## Mocos – Molybdenum cofactor sulfurase in Mus musculus

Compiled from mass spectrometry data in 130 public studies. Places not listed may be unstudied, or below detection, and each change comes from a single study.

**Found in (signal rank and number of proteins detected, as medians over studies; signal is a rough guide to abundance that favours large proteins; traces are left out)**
- calvaria  rank 960 of 4600 (1 study)
- saliva  rank 790 of 2700 (1 study)
- forearm bone  rank 1400 of 6400 (1 study)
- bone marrow-derived macrophages  rank 1600 of 5600 (10 studies, middle half 1400 to 1800)
- pelvis  rank 1700 of 6100 (1 study)
- femur  rank 1800 of 6200 (1 study)
- synovial fluid cells  rank 1300 of 3100 (1 study)
- macrophages  rank 1900 of 5500 (2 studies, 1800 to 2100)
- liver  rank 2000 of 5200 (67 studies, middle half 1600 to 2400)
- lung neutrophils  rank 1800 of 4000 (2 studies, 1100 to 2500)
- blood myeloid cells  rank 2300 of 6000 (1 study)
- bone marrow neutrophils  rank 2000 of 4000 (3 studies, 1400 to 2500)
- preosteoclasts  rank 2400 of 5600 (1 study)
- BV-2 cells  rank 3000 of 8100 (1 study)
- hepatocytes  rank 3000 of 7600 (3 studies, 1900 to 3200)
- kidney glomerulus  rank 3300 of 8800 (1 study)
- bone marrow  rank 3100 of 7600 (2 studies, 2500 to 3700)
- gonadal white adipocytes  rank 3200 of 7600 (1 study)
- visceral adipose tissue  rank 3600 of 8700 (1 study)
- paw skin  rank 3200 of 6900 (2 studies, 1800 to 4500)
- Hoxb8-derived neutrophils  rank 2400 of 3900 (1 study)
- dorsal root ganglion  rank 3600 of 8800 (2 studies, 2600 to 4600)
- Hoxb8-derived macrophages  rank 2800 of 5100 (2 studies, 2600 to 3000)
- bone marrow inflammatory monocytes  rank 3200 of 6700 (1 study)
- spinal cord macrophages  rank 3700 of 8400 (1 study)
- jejunum  rank 3600 of 7600 (2 studies, 3500 to 3600)
- small intestine  rank 3200 of 6000 (2 studies, 2000 to 4300)
- subcutaneous adipose tissue  rank 4100 of 8700 (1 study)
- epididymal white adipose tissue  rank 3700 of 6700 (2 studies, 3100 to 4400)
- lung fibroblasts  rank 3900 of 7100 (1 study)
- cultured microglia  rank 3900 of 7000 (1 study)
- intestinal epithelial cells  rank 4100 of 7300 (1 study)
- LM3 cells  rank 3700 of 5800 (1 study)
- peritoneal macrophages  rank 4000 of 6800 (1 study)
- kidney  rank 4000 of 6600 (4 studies, 3100 to 4100)
- gonadal adipose tissue  rank 3900 of 6400 (1 study)
- brain  rank 4800 of 9400 (3 studies, 110 to 5900)
- brown adipose tissue  rank 4000 of 6600 (2 studies, 3100 to 4900)
- MH22a cells  rank 4100 of 6300 (1 study)
- ML-1 cells  rank 4600 of 7100 (1 study)
- Hepa 1-6 cells  rank 4800 of 7800 (1 study)
- stomach  rank 4800 of 7700 (3 studies, 3600 to 5200)
- lung  rank 4800 of 7400 (6 studies, 4000 to 5700)
- podocytes  rank 4900 of 7400 (1 study)
- colon epithelial cells  rank 5000 of 7700 (1 study)
- large intestine  rank 4900 of 7300 (1 study)
- intestine  rank 5200 of 8000 (1 study)
- glomeruli  rank 6000 of 9700 (1 study)
- thymus  rank 5500 of 8000 (1 study)

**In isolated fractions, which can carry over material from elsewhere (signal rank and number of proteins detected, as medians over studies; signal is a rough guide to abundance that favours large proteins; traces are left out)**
- liver, extracellular matrix  rank 680 of 2800 (1 study)
- liver, cytoplasm  rank 1300 of 6600 (1 study)
- gonadal white adipocytes, culture medium  rank 2000 of 6900 (1 study)

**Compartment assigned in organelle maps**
- cytoplasm  liver

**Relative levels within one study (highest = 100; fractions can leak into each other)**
- liver 100, kidney 30, brain 14
- BV-2 cells 100, cultured microglia 45
- liver 100, kidney 44, brain 34
- liver 100, small intestine 92, bone marrow 69, stomach 46, down to subcutaneous white adipose tissue 30
- paw skin 100, dorsal root ganglion 26

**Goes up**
- medium conditioned for 24 h by gonadal white adipose tissue adipocytes from high-fat-diet-fed mice | medium from Atg7 knockout adipocytes vs medium from wild type adipocytes, both on high-fat diet | 1.8-fold (n=4)
- neutrophils differentiated from mouse Hoxb8 cells for 4 days vs mouse Hoxb8 cell-derived progenitors, before differentiation | day 4 neutrophils vs day 0 progenitors, control cells | quantified only in d4 control (n=3)
- immortalized bone-marrow-derived macrophages from mice | Pam3CSK4 priming then transfected Kdo2-lipid A vs untreated | 2.6-fold (n=3)
- J774.2 mouse macrophage cells | Mycobacterium tuberculosis infection (MOI 5, 24 h) vs uninfected | 1.8-fold (n=3)
- cultured mouse keratinocytes co-cultured with dermal fibroblasts | Foxn1 overexpression vs GFP control, both in normoxia | 2.8-fold
- cultured mouse keratinocytes co-cultured with dermal fibroblasts | Foxn1 overexpression vs GFP control, both in hypoxia | 1.9-fold
- livers of 5-week-old HyD-LIR flox/flox mice | hepatocyte-specific HyD-LIR-Venus expression (Alb-Cre) vs HyD-LIR flox/flox control without Cre | 1.9-fold
- liver of mice | HPRT1 DsiRNA lipid nanoparticles vs no lipid nanoparticles, wild type | 2-fold (n=3)
- liver of C57BL/6J mice | 4 weeks vs 1 week of age | 3.8-fold (n=10)
- cytoplasmic fraction of livers from 3-month-old C57BL/6 mice | hepatocyte-specific Atg7 knockout vs control | 2-fold
- cytoplasmic fraction of livers from 3-month-old C57BL/6 mice | hepatocyte Atg7 knockout with p62 S351A vs control | 2-fold
- mouse MH22a hepatoma cells | tirapazamine-resistant subline (kept in 5 µM tirapazamine) vs parental line | 1.3-fold (n=3)

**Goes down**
- cultured dorsal root ganglion explants of adult wild-type mice | oxaliplatin (25 uM, 48 h) vs vehicle | 1.7-fold (n=4)
- immortalized adult-derived mouse microglial (IMG) cells | Kdm5b knockout pool vs wild type, both untreated | 3-fold (n=3)
- liver of C57BL/6N-background mice | Apc/Smad4 intestinal cancer cachexia vs wild-type littermates, females | 1.6-fold (n=2)
- liver of C57BL/6N-background mice | Apc/Smad4 intestinal cancer cachexia vs wild-type littermates, males | 1.5-fold (n=2)
- liver of mice | liver-specific Lonp1 knockout vs wild type | 2.3-fold (n=3)
- visceral white adipose tissue of adult male C57BL/6 mice | high-fat diet vs control diet | 2.9-fold (n=6)

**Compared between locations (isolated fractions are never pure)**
- Mus musculus | cTECs vs mTECs | 1.4-fold higher (n=3)
- Mus musculus nuclear extract | kidney vs liver, ZT4 | 3.2-fold lower (n=3)
- Mus musculus nuclear extract | kidney vs liver, ZT7 | 3.4-fold lower (n=3)
- Mus musculus | liver vs brain | 7.4-fold higher (n=2)
- Mus musculus | liver vs brain | 2.9-fold higher (n=2)
- Mus musculus nuclear extract | lung vs liver, ZT7 | 2.2-fold lower (n=3)